DG O-16:1_22:6

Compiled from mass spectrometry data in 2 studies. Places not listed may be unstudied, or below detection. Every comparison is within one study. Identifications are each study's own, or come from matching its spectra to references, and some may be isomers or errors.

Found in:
- brain (Mus musculus)	1 study
- brown adipose tissue (Mus musculus)	1 study
- skeletal muscle (Mus musculus)	1 study
- small intestine (Mus musculus)	1 study
- testis (Mus musculus)	1 study

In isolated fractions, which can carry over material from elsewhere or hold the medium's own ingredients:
- skeletal muscle, mitochondria (Mus musculus)	1 study